Title: Staphylococcus aureus HAD family hydrolase (SAOUHSC_01835) [Q2FXJ9]

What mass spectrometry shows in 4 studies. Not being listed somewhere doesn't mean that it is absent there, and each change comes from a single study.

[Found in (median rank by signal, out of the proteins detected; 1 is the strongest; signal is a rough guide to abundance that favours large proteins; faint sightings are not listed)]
* cultured cells — #860 of 1600 (2 studies, 710 to 1000)

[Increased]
* A549 cell infection environment vs TSB medium, in ciprofloxacin-resistant Staphylococcus aureus (strain NCTC 8325 background): 1.7× (n=3)

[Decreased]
* monensin-resistant mutant 4 vs susceptible parent strain, in Staphylococcus aureus USA300 JE2 strains grown in Mueller-Hinton broth: 1.8× (n=2)

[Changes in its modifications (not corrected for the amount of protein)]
* Y302 phosphorylation (Q2FXJ9): pknB deletion vs wild type, in Staphylococcus aureus cultures exposed to acidic DMEM: 2× higher (n=4)